# rps25.L 40S ribosomal protein S25, Xenopus laevis [A0A8J0T8P6]

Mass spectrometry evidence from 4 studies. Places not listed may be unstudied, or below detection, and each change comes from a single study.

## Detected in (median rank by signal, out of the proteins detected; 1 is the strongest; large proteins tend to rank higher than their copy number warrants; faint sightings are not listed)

oocytes  no. 74 of 5100 (1 study)
D11 blastomere  no. 50 of 430 (1 study)
animal cap blastomeres  no. 240 of 740 (1 study)

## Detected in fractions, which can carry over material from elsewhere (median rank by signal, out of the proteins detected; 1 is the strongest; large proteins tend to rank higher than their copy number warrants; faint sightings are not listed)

D11 blastomere, aspirated subcellular portion  no. 20 of 1200 (1 study)
egg extract, sucrose gradient fraction  no. 200 of 2000 (1 study)